**Sus scrofa fetuin-B (XP_003132625.1)**

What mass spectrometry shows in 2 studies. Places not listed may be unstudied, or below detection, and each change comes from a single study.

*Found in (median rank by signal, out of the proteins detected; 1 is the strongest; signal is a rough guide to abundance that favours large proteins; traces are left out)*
- skeletal muscle: no. 510 of 1800 (2 studies, 410 to 610)
- skeletal muscle (thigh): no. 520 of 1700 (1 study)
- skeletal muscle (upper arm): no. 520 of 1600 (1 study)
- heart: no. 750 of 1700 (1 study)

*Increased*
- DMD exon 52 deletion vs wild type, younger than 1 week — skeletal muscle of domestic pigs — 4.5-fold (n=4)